ENTH domain-containing protein (LOC100805865) in Glycine max

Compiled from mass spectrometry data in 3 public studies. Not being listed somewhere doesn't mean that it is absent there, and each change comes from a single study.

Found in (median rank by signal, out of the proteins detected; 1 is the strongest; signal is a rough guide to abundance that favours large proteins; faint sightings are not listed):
- root — #1600 of 5500 (1 study)
- radicle — #1400 of 3100 (1 study)
- leaf — #3700 of 7200 (1 study)

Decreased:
- radicles of germinating soybean seeds; 50 mM CaCl2 vs water: 2.5× (n=3)